**N-alpha-acetyltransferase 35, NatC auxiliary subunit (A8K874) in Homo sapiens**

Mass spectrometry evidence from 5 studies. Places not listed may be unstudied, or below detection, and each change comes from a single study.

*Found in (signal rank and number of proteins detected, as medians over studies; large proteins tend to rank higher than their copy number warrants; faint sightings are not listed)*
- T2 cells [#1400 of 4700 (1 study)]
- T24 cells [#2100 of 5700 (1 study)]
- coronary artery smooth muscle cells [#1900 of 4000 (1 study)]
- gingival fibroblasts (Homo sapiens with Human alphaherpesvirus 1) [#3100 of 5200 (1 study)]
- AML cells [#3800 of 5700 (1 study)]